Uncharacterized protein (COL5A2), Gallus gallus [A0A1D5P6W1]

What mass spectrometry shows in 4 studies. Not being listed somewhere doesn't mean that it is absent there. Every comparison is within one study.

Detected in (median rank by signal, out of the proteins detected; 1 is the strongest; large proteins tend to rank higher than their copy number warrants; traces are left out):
  embryonic fibroblasts [rank 660 of 2300 (1 study)]
  blood plasma [rank 460 of 660 (1 study)]
  chondrogenic micromass culture [rank 3100 of 5900 (1 study)]

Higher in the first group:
  chondrogenic micromass cultures from chicken embryonic limb bud chondroprogenitor cells | day 6 vs day 1 of chondrogenic culture | 3.4x (n=3)

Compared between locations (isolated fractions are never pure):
  Gallus gallus embryo cells | migrasomes (trypsin) vs cell body | 1.9x higher (n=2)